Title: Pseudomonas phage phiKZ PHIKZ206 (Q8SCV6)

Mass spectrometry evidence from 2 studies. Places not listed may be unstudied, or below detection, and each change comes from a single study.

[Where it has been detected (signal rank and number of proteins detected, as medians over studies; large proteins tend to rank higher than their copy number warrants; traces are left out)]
  cultured cells (Pseudomonas aeruginosa with Pseudomonas phage phiKZ); no. 660 of 3000 (2 studies, 170 to 1100)

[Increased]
  phiKZ infection (5 min) vs uninfected, without Juk — Pseudomonas aeruginosa cells grown in culture — 12-fold (n=3)

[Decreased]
  Juk-expressing vs Juk-lacking cells, both infected with phiKZ for 5 min — Pseudomonas aeruginosa cells grown in culture — 5.3-fold (n=3)